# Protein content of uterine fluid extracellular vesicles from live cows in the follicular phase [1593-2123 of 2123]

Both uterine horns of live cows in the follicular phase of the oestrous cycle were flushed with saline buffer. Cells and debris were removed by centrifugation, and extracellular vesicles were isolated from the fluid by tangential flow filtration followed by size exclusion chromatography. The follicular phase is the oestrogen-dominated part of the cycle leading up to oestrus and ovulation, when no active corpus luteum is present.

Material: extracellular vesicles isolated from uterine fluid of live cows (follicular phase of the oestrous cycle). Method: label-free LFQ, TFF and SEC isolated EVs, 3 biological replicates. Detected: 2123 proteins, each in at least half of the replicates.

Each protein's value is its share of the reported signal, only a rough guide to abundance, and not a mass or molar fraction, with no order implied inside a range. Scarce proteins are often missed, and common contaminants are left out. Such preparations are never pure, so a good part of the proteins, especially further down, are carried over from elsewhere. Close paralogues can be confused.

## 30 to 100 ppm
  L-aminoadipate-semialdehyde dehydrogenase-phosphopantetheinyl transferase (AASDHPPT)
  ATP binding cassette subfamily B member 1 (ABCB1)
  Lysosomal acid phosphatase (ACP2)
  Adenylosuccinate synthetase isozyme 2 (ADSS2)
  Afamin (AFM)
  Aldehyde dehydrogenase family 16 member A1 (ALDH16A1)
  ANK3 protein (ANK3)
  AP-3 complex subunit mu-1 (AP3M1)
  Serum amyloid P-component (APCS)
  Rho GTPase-activating protein 26 (ARHGAP26)
  Rho guanine nucleotide exchange factor 7 (ARHGEF7)
  V-type proton ATPase subunit G 1 (ATP6V1G1/ATP6V1G2)
  Attractin (ATRN)
  Mitotic checkpoint protein BUB3 (BUB3)
  Complement component C6 (C6)
  Complement component C7 (C7)
  Cell adhesion molecule 1 (CADM1)
  Calcium/calmodulin-dependent protein kinase type II subunit beta (CAMK2B)
  PAT complex subunit CCDC47 (CCDC47)
  Centromere protein V (CENPV)
  Chromatin modifying protein 4C (CHMP4C)
  CCR4-NOT transcription complex subunit 1 (CNOT1)
  Canopy 2 homolog (Zebrafish) (CNPY2)
  Crumbs cell polarity complex component 3 (CRB3)
  Alpha-S1-casein (CSN1S1)
  Cysteine and glycine-rich protein 1 (CSRP1)
  Cullin-1 (CUL1)
  CYFIP-related Rac1 interactor A (CYRIA)
  L-xylulose reductase (DCXR)
  Probable ATP-dependent RNA helicase DDX5 (DDX5)
  7-dehydrocholesterol reductase (DHCR7)
  DLG associated protein 4 (DLGAP4)
  DnaJ heat shock protein family (Hsp40) member C13 (DNAJC13)
  Aspartyl aminopeptidase (DNPEP)
  Dedicator of cytokinesis 9 (DOCK9)
  Dolichol-phosphate mannosyltransferase subunit 1 (DPM1)
  Dynein light chain Tctex-type 3 (DYNLT3)
  E1B970
  Selenocysteine-specific elongation factor (EEFSEC)
  Translation initiation factor eIF2B subunit gamma (EIF2B3)
  Translation initiation factor eIF2B subunit epsilon (EIF2B5)
  Erythrocyte membrane protein band 4.1 like 1 (EPB41L1)
  Epoxide hydrolase (EPHX1)
  Endoplasmic reticulum-Golgi intermediate compartment protein 3 (ERGIC3)
  Endoplasmic reticulum metallopeptidase 1 (ERMP1)
  Extended synaptotagmin-2 (ESYT2)
  Ig-like domain-containing protein (F1MH40)
  F1MX11
  F1N1Z8
  Peptidyl-prolyl cis-trans isomerase FKBP11 (FKBP11)
  Formin-binding protein 1-like (FNBP1L)
  Far upstream element binding protein 1 (FUBP1)
  Tissue alpha-L-fucosidase (FUCA1)
  Guanylate binding protein 1 (GBP1)
  GDP-D-glucose phosphorylase 1 (GDPGP1)
  Glycosylation-dependent cell adhesion molecule 1 (GLYCAM1)
  GDP-mannose 4,6 dehydratase (GMDS)
  Golgin subfamily A member 7 (GOLGA7)
  Golgi reassembly stacking protein 2 (GORASP2)
  [tau protein] kinase (GSK3A)
  GTP-binding protein 1 (GTPBP1)
  Heterogeneous nuclear ribonucleoproteins A2/B1 (HNRNPA2B1)
  HNRNPR protein (HNRNPR)
  17beta-estradiol 17-dehydrogenase (HSD17B13)
  60 kDa heat shock protein, mitochondrial (HSPD1)
  Isopentenyl-diphosphate Delta-isomerase 1 (IDI1)
  Immunity related GTPase Q (IRGQ)
  Kinesin-like protein KIF2A (KIF2A)
  Ragulator complex protein LAMTOR3 (LAMTOR3)
  LanC-like protein 2 (LANCL2)
  Leucine-rich repeat-containing protein 1 (LRRC1)
  Mannose-binding protein C (MBL)
  MTOR associated protein, eak-7 homolog (MEAK7)
  Meprin A subunit (MEP1B)
  Mannosyl-oligosaccharide glucosidase (MOGS)
  Myosin-10 (MYH10)
  Myosin IE (MYO1E)
  Nascent polypeptide-associated complex subunit alpha (NACA)
  Nicotinate phosphoribosyltransferase (NAPRT)
  Nectin cell adhesion molecule 2 (NECTIN2)
  Merlin (NF2)
  NHL repeat-containing protein 2 (NHLRC2)
  Overexpressed in colon carcinoma 1 protein homolog (OCC1)
  Bifunctional 3'-phosphoadenosine 5'-phosphosulfate synthase 1 (PAPSS1)
  Polysaccharide biosynthesis domain containing 1 (PBDC1)
  PDS5 cohesin associated factor A (PDS5A)
  Glycerol-3-phosphate phosphatase (PGP)
  Prohibitin 1 (PHB1)
  Plakophilin-3 (PKP3)
  Phospholipase A-2-activating protein (PLAA)
  Pleckstrin homology domain containing B2 (PLEKHB2)
  Plexin B1 (PLXNB1)
  Prolactin regulatory element-binding protein (PREB)
  cAMP-dependent protein kinase catalytic subunit beta (PRKACB)
  5'-AMP-activated protein kinase subunit gamma-1 (PRKAG1)
  Protein kinase C (PRKCI)
  Prolyl-tRNA synthetase associated domain-containing protein 1 (PRORSD1)
  Pre-mRNA-processing-splicing factor 8 (PRPF8)
  Proteasome assembly chaperone 2 (PSMG2)
  Focal adhesion kinase 1 (PTK2)
  Serine/threonine-protein phosphatase 2A activator (PTPA)
  Tyrosine-protein phosphatase non-receptor type 23 (PTPN23)
  Pumilio homolog 1 (PUM1)
  Glycogen phosphorylase, liver form (PYGL)
  Nicotinate-nucleotide pyrophosphorylase [carboxylating] (QPRT)
  RAB22A, member RAS onco family (RAB22A)
  Ras-related protein Rab-8B (RAB8B)
  small monomeric GTPase (RAB9A)
  Rab GTPase-binding effector protein 1 (RABEP1)
  Ran-specific GTPase-activating protein (RANBP1)
  Raftlin, lipid raft linker 1 (RFTN1)
  RNA 3'-terminal phosphate cyclase (RTCA)
  Phosphatidylinositol-3-phosphatase SAC1 (SACM1L)
  Sec1 family domain-containing protein 1 (SCFD1)
  Protein scribble homolog (SCRIB)
  Translocation protein SEC62 (SEC62)
  Selenide, water dikinase 1 (SEPHS1)
  SERPINA10 protein (SERPINA10)
  Serpin A3-8 (SERPINA3-8)
  Splicing factor 3b subunit 2 (SF3B2)
  Secreted frizzled-related protein 1 (SFRP1)
  SH3 domain-binding glutamic acid-rich-like protein 2 (SH3BGRL2)
  Superkiller complex protein 3 (SKIC3)
  Solute carrier family 12 member 4 (SLC12A4)
  Solute carrier family 12 member 7 (SLC12A7)
  SWI/SNF related, matrix associated, actin dependent regulator of chromatin subfamily c member 2 (SMARCC2)
  Synaptosomal-associated protein 29 (SNAP29)
  Small nuclear ribonucleoprotein E (SNRPE)
  Small nuclear ribonucleoprotein F (SNRPF)
  Serrate RNA effector molecule homolog (SRRT)
  protein-serine/threonine phosphatase (SSH3)
  Dolichyl-diphosphooligosaccharide--protein glycosyltransferase subunit STT3B (STT3B)
  E3 ubiquitin-protein ligase CHIP (STUB1)
  Nesprin-2 (SYNE2)
  Transgelin (TAGLN)
  Serine/threonine-protein kinase TAO3 (TAOK3)
  Telomerase associated protein 1 (TEP1)
  Testis-expressed protein 10 (TEX10)
  Zona occludens protein 1 (TJP1)
  Toll-like receptor 2 (TLR2)
  Transmembrane protein 123 (TMEM123)
  Transmembrane protein 33 (TMEM33)
  Thioredoxin-related transmembrane protein 1 (TMX1)
  Target of myb1 like 2 membrane trafficking protein (TOM1L2)
  Multifunctional methyltransferase subunit TRM112-like protein (TRMT112)
  Ubiquitin domain-containing protein 2 (UBTD2/UBTD1)
  Ubiquitin carboxyl-terminal hydrolase 10 (USP10)
  Proto-oncogene vav (VAV1)

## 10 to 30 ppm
  A0A3S5ZPP0
  AP2-associated protein kinase 1 (AAK1)
  ATP-binding cassette sub-family B member 6 (ABCB6)
  Acetyl-CoA carboxylase 1 (ACACA)
  Golgi resident protein GCP60 (ACBD3)
  Angiotensin-converting enzyme (ACE)
  Low molecular weight phosphotyrosine protein phosphatase (ACP1)
  long-chain-fatty-acid--CoA ligase (ACSL3)
  long-chain-fatty-acid--CoA ligase (ACSL4)
  Actin-like protein 6A (ACTL6A)
  Actin-related protein 10 (ACTR10)
  Acylphosphatase-1 (ACYP1)
  Alpha-adducin (ADD1)
  Adhesion G-protein coupled receptor G1 (ADGRG1)
  Proteasomal ubiquitin receptor ADRM1 (ADRM1)
  Actin filament-associated protein 1-like 2 (AFAP1L2)
  1-acylglycerol-3-phosphate O-acyltransferase 3 (AGPAT3)
  Axin interactor, dorsalization-associated protein (AIDA)
  A-kinase anchoring protein 13 (AKAP13)
  Rabankyrin-5 (ANKFY1)
  Ankyrin repeat and IBR domain-containing protein 1 (ANKIB1)
  Ankyrin repeat domain 22 (ANKRD22)
  Anoctamin (ANO10)
  Acidic leucine-rich nuclear phosphoprotein 32 family member A (ANP32A)
  ADP-ribosylation factor GTPase-activating protein 3 (ARFGAP3/ARFGAP2)
  ADP ribosylation factor interacting protein 1 (ARFIP1)
  Rho GTPase-activating protein 18 (ARHGAP18)
  ADP-ribosylation factor-like protein 6 (ARL6)
  Arsenite methyltransferase (AS3MT)
  Acid ceramidase (ASAH1)
  Activating signal cointegrator 1 complex subunit 3 (ascc3)
  Asparagine synthetase [glutamine-hydrolyzing] (ASNS)
  Ubiquitin-like-conjugating enzyme ATG3 (ATG3)
  V-type proton ATPase 116 kDa subunit a 1 (ATP6V0A1)
  V-type proton ATPase subunit a (ATP6V0A4)
  V-type proton ATPase subunit D (ATP6V1D)
  Ataxin 2 like (ATXN2L)
  Zinc-alpha-2-glycoprotein (AZGP1)
  Beta-1,4-galactosyltransferase (B4GALT4)
  BCR activator of RhoGEF and GTPase (BCR)
  BH3-interacting domain death agonist (BID)
  Bridging integrator 3 (BIN3)
  Baculoviral IAP repeat containing 6 (BIRC6)
  B-box and SPRY domain containing (BSPRY)
  Carbonic anhydrase-related protein (CA8)
  Calcium dependent secretion activator 2 (CADPS2)
  Calcium/calmodulin-dependent protein kinase type II subunit delta (CAMK2D)
  Carbonyl reductase [NADPH] 1 (CBR1)
  Cystathionine beta-synthase (CBS)
  CBX3 protein (CBX3)
  Coiled-coil and C2 domain-containing protein 1A (CC2D1A)
  Serine/threonine-protein kinase MRCK beta (CDC42BPB)
  CUB domain containing protein 1 (CDCP1)
  Cingulin (CGN)
  Calcineurin B homologous protein 1 (CHP1)
  Cytoskeleton-associated protein 5 (CKAP5)
  Metal transporter (CNNM4)
  CCR4-NOT transcription complex subunit 10 (CNOT10)
  Conserved oligomeric Golgi complex subunit 1 (COG1)
  COMM domain-containing protein 3 (COMMD3)
  Coronin-2A (CORO2A)
  Copine-8 (CPNE8)
  carnitine O-palmitoyltransferase (CPT1A)
  Gamma-crystallin S (CRYGS)
  Ketimine reductase mu-crystallin (CRYM)
  Alpha-S2-casein (CSN1S2)
  Casein kinase I isoform gamma-3 (CSNK1G3)
  Cleavage stimulation factor subunit 1 (CSTF1)
  protein-serine/threonine phosphatase (CTDSP1)
  Beta-catenin-like protein 1 (CTNNBL1)
  Lysosomal protective protein (CTSA)
  Cullin-2 (CUL2)
  Cullin 4B (CUL4B)
  Cullin-5 (CUL5)
  N(G),N(G)-dimethylarginine dimethylaminohydrolase 1 (DDAH1)
  DNA damage inducible 1 homolog 2 (DDI2)
  Probable ATP-dependent RNA helicase DDX20 (DDX20)
  RNA helicase (DDX42)
  Probable ATP-dependent RNA helicase DDX46 (DDX46)
  DENN domain-containing protein 3 (DENND3)
  Density-regulated protein (DENR)
  Dihydrofolate reductase (DHFR)
  Putative ATP-dependent RNA helicase DHX57 (DHX57)
  DMD protein (DMD)
  DnaJ homolog subfamily C member 10 (DNAJC10)
  Dedicator of cytokinesis 5 (DOCK5)
  Developmentally-regulated GTP-binding protein 2 (DRG2)
  Receptor protein-tyrosine kinase (EGFR)
  Engulfment and cell motility protein 3 (ELMO3)
  Elongation of very long chain fatty acids protein 1 (ELOVL1)
  Elongator complex protein 1 (ELP1)
  Elongator complex protein 3 (ELP3)
  ER membrane protein complex subunit 1 (EMC1)
  EMILIN-2 (EMILIN2)
  ENDOD1 protein (ENDOD1)
  Bis(5'-adenosyl)-triphosphatase ENPP4 (ENPP4)
  Ectonucleoside triphosphate diphosphohydrolase 1 (ENTPD1)
  Epidermal growth factor receptor pathway substrate 15 (EPS15)
  Chromosome 14 open reading frame 1 ortholog (ERG28)
  Erlin (ERLIN1)
  Exocyst complex component 2 (EXOC2)
  Exocyst complex component Sec8 (EXOC4)
  Exocyst complex component 8 (EXOC8)
  F1MH02
  F1MMR8
  F1MYN0
  F1MZU1
  F6R352
  Coagulation factor IX (F9)
  Protein FAM114A2 (FAM114A1)
  Protein FAM177A1 (FAM177A1)
  Family with sequence similarity 98 member A (FAM98A)
  Fibulin-2 (FBLN2)
  F-box only protein 3 (FBXO3)
  FCHO2 protein (FCHO2)
  FERM domain containing kindlin 1 (FERMT1)
  FERM domain containing kindlin 2 (FERMT2)
  Four and a half LIM domains 1 (FHL1)
  Mitochondrial fission 1 protein (FIS1)
  peptidylprolyl isomerase (FKBP15)
  peptidylprolyl isomerase (FKBP5)
  Flotillin-1 (FLOT1)
  Formin like 3 (FMNL3)
  Fascin (FSCN1)
  Ras GTPase-activating protein-binding protein 2 (G3BP2)
  Galactose mutarotase (GALM)
  Grancalcin (GCA)
  Gem-associated protein 5 (GEMIN5)
  Glutamine synthetase (GLUL)
  Ganglioside GM2 activator (GM2A)
  Bifunctional UDP-N-acetylglucosamine 2-epimerase/N-acetylmannosamine kinase (GNE)
  Golgin A4 (GOLGA4)
  Aspartate aminotransferase, cytoplasmic (GOT1)
  Phosphatidylinositol-glycan-specific phospholipase D (GPLD1)
  Glutathione peroxidase 3 (GPX3)
  glutathione transferase (GSTT2)
  General transcription factor II-I (GTF2I)
  glycogenin glucosyltransferase (GYG1)
  Hyaluronan and proteoglycan link protein 1 (HAPLN1)
  Histone acetyltransferase type B catalytic subunit (HAT1)
  Hepatoma-derived growth factor (HDGF)
  Heme-binding protein 2 (HEBP2)
  Probable E3 ubiquitin-protein ligase HERC4 (HERC4)
  Protein Hikeshi (HIKESHI)
  Heteroous nuclear ribonucleoprotein L like (HNRNPLL)
  Heat shock-related 70 kDa protein 2 (HSPA2)
  HECT-type E3 ubiquitin transferase (HUWE1)
  Isocitrate dehydrogenase [NADP], mitochondrial (IDH2)
  Insulin-like growth factor 1 receptor (IGF1R)
  Cation-independent mannose-6-phosphate receptor (IGF2R)
  Insulin-like growth factor-binding protein complex acid labile subunit (IGFALS)
  Interleukin-1 receptor accessory protein (IL1RAP)
  Immunoglobulin like domain containing receptor 1 (ILDR1)
  Integrin beta-5 (ITGB5)
  3-ketodihydrosphingosine reductase (KDSR)
  Far upstream element-binding protein 2 (KHSRP)
  KIAA1549 (KIAA1549)
  Kinase D-interacting substrate of 220 kDa (KIDINS220)
  Kinesin family member 1C (KIF1C)
  Laminin subunit beta-1 (LAMB1)
  Lipopolysaccharide-binding protein (LBP)
  Galectin (LGALS8)
  Beta-lactoglobulin (LGB)
  DNA ligase (LIG3)
  LIM domain kinase 2 (LIMK2)
  Lethal(2) giant larvae protein homolog 1 (LLGL1)
  Sushi domain-containing protein (LOC100336868)
  Glycine N-methyltransferase (LOC112443696)
  Complement C3 (LOC528040)
  LRAT domain containing 2 (LRATD2)
  Leucine-rich repeat-containing protein 40 (LRRC40)
  LRR binding FLII interacting protein 1 (LRRFIP1)
  Lanosterol synthase (LSS)
  LUC7 like (LUC7L)
  Microtubule actin crosslinking factor 1 (MACF1)
  MAGE family member D2 (MAGED2)
  Protein mago nashi homolog (MAGOH/MAGOHB)
  Microtubule-associated protein 1S (MAP1S)
  Microtubule-associated protein (MAP2)
  mitogen-activated protein kinase kinase (MAP2K3)
  Serine/threonine-protein kinase MARK2 (MARK2)
  Matrilin-4 (MATN4)
  DNA replication licensing factor MCM2 (MCM2)
  LRP chaperone MESD (MESD)
  Malectin (MLEC)
  Adenylyltransferase and sulfurtransferase MOCS3 (MOCS3)
  Mannose-P-dolichol utilization defect 1 protein (MPDU1)
  MAGUK p55 subfamily member 7 (MPP7)
  DNA mismatch repair protein (MSH6)
  Cytochrome c oxidase subunit 2 (MT-CO2)
  Myotrophin (MTPN)
  Exosome RNA helicase MTR4 (MTREX)
  Myeloid-derived growth factor (MYDGF)
  Myosin IXB (MYO9B)
  N-alpha-acetyltransferase 10 (NAA10)
  N-alpha-acetyltransferase 25, NatB auxiliary subunit (NAA25)
  N-acetylated alpha-linked acidic dipeptidase 2 (NAALAD2)
  N-acetylated alpha-linked acidic dipeptidase like 2 (NAALADL2)
  Nuclear autoantigenic sperm protein (NASP)
  E3 ubiquitin-protein ligase (NEDD4L)
  Nuclear factor NF-kappa-B p105 subunit (NFKB1)
  Nuclear factor NF-kappa-B p100 subunit (NFKB2)
  Glycylpeptide N-tetradecanoyltransferase 1 (NMT1)
  Non-POU domain-containing octamer-binding protein (NONO)
  Nucleolar protein 56 (NOP56)
  NPL4 homolog, ubiquitin recognition factor (NPLOC4)
  Nuclear receptor-binding protein (NRBP1)
  NSFL1 cofactor p47 (NSFL1C)
  Cleavage and polyadenylation specificity factor subunit 5 (NUDT21)
  ADP-ribose glycohydrolase OARD1 (OARD1)
  UDP-N-acetylglucosamine--peptide N-acetylglucosaminyltransferase 110 kDa subunit (OGT)
  Oxysterol-binding protein (OSBPL10)
  Polyadenylate-binding protein 2 (PABPN1)
  non-specific serine/threonine protein kinase (PAK4)
  Programmed cell death protein 4 (PDCD4)
  Phosphodiesterase 4D interacting protein (PDE4DIP)
  PDS5 cohesin associated factor B (PDS5B)
  PGM5 protein (PGM5)
  14 kDa phosphohistidine phosphatase (PHPT1)
  1-phosphatidylinositol-5-phosphate 4-kinase (PIP4K2B)
  Serine/threonine-protein kinase N2 (PKN2)
  Platelet-activating factor acetylhydrolase (PLA2G7)
  1-phosphatidylinositol 4,5-bisphosphate phosphodiesterase beta-1 (PLCB1)
  Pleckstrin homology domain containing A1 (PLEKHA1)
  Perilipin (PLIN3)
  Phospholipid transfer protein (PLTP)
  Periplakin (PPL)
  Protein phosphatase 1G (PPM1G)
  Serine/threonine-protein phosphatase PP1-gamma catalytic subunit (PPP1CC)
  Protein phosphatase 1 regulatory subunit 16A (PPP1R16A)
  Serine/threonine-protein phosphatase 2A 56 kDa regulatory subunit epsilon isoform (PPP2R5E)
  5'-AMP-activated protein kinase catalytic subunit alpha-1 (PRKAA1)
  Glucosidase 2 subunit beta (PRKCSH)
  DNA-dependent protein kinase catalytic subunit (PRKDC)
  Proteasome assembly chaperone 1 (PSMG1)
  Receptor-type tyrosine-protein phosphatase alpha (PTPRA)
  Paxillin (PXN)
  Ester hydrolase C11orf54 homolog (Q2HJH3)
  R3H domain and coiled-coil containing 1 (R3HCC1)
  Ras-related protein Rab-7b (RAB7B)
  Rab5 GDP/GTP exchange factor (RABGEF1)
  DNA repair protein RAD50 (RAD50)
  Ran GTPase-activating protein 1 (RANGAP1)
  Rap1 GTPase-GDP dissociation stimulator 1 (RAP1GDS1)
  Ras-related protein Rap-2 (RAP2A)
  Retinoic acid receptor responder (Tazarotene induced) 1 (RARRES1)
  Ras association domain family member 4 (RASSF4)
  RNA-binding protein 47 (RBM47)
  Reticulocalbin-1 (RCN1)
  NF-kappaB transcription factor p65 subunit (RELA)
  RALBP1 associated Eps domain containing 1 (REPS1)
  RING-type E3 ubiquitin transferase (RFFL)
  Chaperone Ric-8A (RIC8A)
  Replication protein A subunit (RPA1)
  Small ribosomal subunit protein eS28 (RPS28)
  Ribosomal protein S6 kinase (RPS6KA5)
  45 kDa calcium-binding protein (SDF4)
  Signal peptidase complex catalytic subunit SEC11A (SEC11A)
  Protein transport protein sec16 (SEC16A)
  Protein transport protein Sec24A (SEC24A)
  Methanethiol oxidase (SELENBP1)
  SUMO specific peptidase 3 (SENP3)
  Plasma serine protease inhibitor (SERPINA5)
  protein-histidine N-methyltransferase (SETD3)
  SH3 and PX domain-containing protein 2B (SH3PXD2B)
  SH3 and multiple ankyrin repeat domains 2 (SHANK2)
  Shootin-1 (SHTN1)
  SKI2 subunit of superkiller complex (SKIC2)
  Monocarboxylate transporter 1 (SLC16A1)
  Sodium- and chloride-dependent creatine transporter 1 (SLC6A8)
  Structural maintenance of chromosomes flexible hinge domain-containing protein 1 (SMCHD1)
  Small integral membrane protein 5 (SMIM5)
  WD40 repeat-containing protein SMU1 (SMU1)
  Beta-2-syntrophin (SNTB2)
  Sorting nexin-27 (SNX27)
  C-Jun-amino-terminal kinase-interacting protein 4 (SPAG9)
  Spartin (SPART)
  Signal peptidase complex subunit 1 (SPCS1)
  Sequestosome-1 (SQSTM1)
  Spermidine synthase (SRM)
  Signal recognition particle receptor subunit alpha (SRPRA)
  Signal recognition particle receptor subunit beta (SRPRB)
  Signal transducer and activator of transcription (STAT6)
  Syntaxin-18 (STX18)
  Synaptotagmin-like protein 1 (SYTL1)
  Antigen peptide transporter 1 (TAP1)
  Antigen peptide transporter 2 (TAP2)
  TAR DNA-binding protein 43 (TARDBP)
  Tubulin-specific chaperone C (TBCC)
  Transducin beta like 1 X-linked (TBL1X)
  Protein-glutamine gamma-glutamyltransferase 2 (TGM2)
  Thimet oligopeptidase (THOP1)
  PP1201 protein (TMBIM1)
  Transmembrane emp24 domain-containing protein 1 (TMED1)
  Tankyrase 1 binding protein 1 (TNKS1BP1)
  Target of EGR1 protein 1 (TOE1)
  DNA topoisomerase I (TOP1)
  non-specific serine/threonine protein kinase (TP53RK)
  Tripeptidyl-peptidase 2 (TPP2)
  tRNA (guanine(27)-N(2))-dimethyltransferase (TRMT1L)
  Tetratricopeptide repeat protein 7B (TTC7B)
  Protein tweety homolog (TTYH3)
  Thioredoxin-interacting protein (TXNIP)
  Ubiquitin domain-containing protein UBFD1 (UBFD1)
  Uridine-cytidine kinase (UCKL1)
  UEVLD protein (UEVLD)
  UDP-glucose ceramide glucosyltransferase-like 1 (UGGT1)
  UDP-glucuronosyltransferase (UGT1A1)
  Unc-13 homolog B (UNC13B)
  Ubiquitin carboxyl-terminal hydrolase 47 (USP47)
  Ubiquitin carboxyl-terminal hydrolase 7 (USP7)
  Vang-like protein (VANGL1)
  Vacuolar protein sorting-associated protein 53 homolog (VPS53)
  WASH complex subunit 5 (WASHC5)
  WW domain binding protein 2 (WBP2)
  WD repeat-containing protein 11 (WDR11)
  WD repeat-containing protein 82 (WDR82)
  WAP four-disulfide core domain protein 2 (WFDC2)
  non-specific serine/threonine protein kinase (WNK1)
  X-ray repair cross-complementing protein 6 (XRCC6)
  Zinc finger CCCH domain-containing protein 15 (ZC3H15)
  CAAX prenyl protease (ZMPSTE24)

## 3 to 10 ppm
  A0A3Q1N6S1
  Acetyl-CoA acyltransferase 1 (ACAA1)
  Arylsulfatase A (ARSA)
  Renin receptor (ATP6AP2)
  Hexosyltransferase (B3GNT3)
  BAG family molecular chaperone regulator 3 (BAG3)
  BAR/IMD domain-containing adapter protein 2-like 2 (BAIAP2L2)
  CDK5 regulatory subunit associated protein 3 (CDK5RAP3)
  Complement factor properdin (CFP)
  Collagen alpha-2(VI) chain (COL6A2)
  Cullin-9 (CUL9)
  Lanosterol 14-alpha demethylase (CYP51A1)
  H/ACA ribonucleoprotein complex subunit DKC1 (DKC1)
  Cytoplasmic dynein 2 heavy chain 1 (DYNC2H1)
  Extracellular matrix protein 1 (ECM1)
  EH-domain containing 2 (EHD2)
  Glycerophosphocholine choline phosphodiesterase ENPP6 (ENPP6)
  ERO1-like protein alpha (ERO1A)
  Golgi-specific brefeldin A-resistance guanine nucleotide exchange factor 1 (GBF1)
  GTP cyclohydrolase 1 feedback regulatory protein (GCHFR)
  N-acetyllactosaminide alpha-1,3-galactosyltransferase (GGTA1)
  Glutathione S-transferase theta-1 (GSTT1)
  Hydroxyacyl-coenzyme A dehydrogenase, mitochondrial (HADH)
  HECT-type E3 ubiquitin transferase (HECW1)
  Interferon regulatory factor 6 (IRF6)
  Inter-alpha-trypsin inhibitor heavy chain H3 (ITIH3)
  Mini-chromosome maintenance complex-binding protein (MCMBP)
  Hepatocyte growth factor receptor (MET)
  Maltase-glucoamylase 2 (putative) (MGAM)
  Myelin protein zero-like protein 2 (MPZL2)
  Sialidase-1 (NEU1)
  Phosducin-like protein 3 (PDCL3)
  6-phosphofructo-2-kinase/fructose-2,6-bisphosphatase 2 (PFKFB2)
  1-phosphatidylinositol 4,5-bisphosphate phosphodiesterase gamma-1 (PLCG1)
  Phospholipase (PLD1)
  Proteoglycan 4 (PRG4)
  Protein kinase C gamma type (PRKCG)
  Phosphoribosyl pyrophosphate synthase-associated protein 1 (PRPSAP1)
  Receptor-type tyrosine-protein phosphatase gamma (PTPRG)
  Ras-related protein Rab-3B (RAB3B)
  Retinol dehydrogenase 10 (RDH10)
  Solute carrier family 2, facilitated glucose transporter member 1 (SLC2A1)
  Solute carrier family 43 member 3 (SLC43A3)
  Sodium/glucose cotransporter 1 (SLC5A1)
  Sodium/hydrogen exchanger 1 (SLC9A1)
  SMG8 nonsense mediated mRNA decay factor (SMG8)
  Tyrosine-protein kinase STYK1 (STYK1)
  Synaptojanin-1 (SYNJ1)
  Metalloproteinase inhibitor 2 (TIMP2)
  Ubiquitin carboxyl-terminal hydrolase 4 (USP4)
  Vacuolar protein sorting 13 homolog C (VPS13C)
  VPS39 subunit of HOPS complex (VPS39)
  Xanthine dehydrogenase/oxidase (XDH)
  Exportin-4 (XPO4)

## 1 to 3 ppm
  Aminopeptidase (ERAP1)
  F6R4N7
  Progranulin (GRN)
  Leukemia inhibitory factor receptor (LIFR)
  Myosin-11 (MYH11)
  Receptor transporter protein 3 (RTP3)
  Growth factor (TDGF1)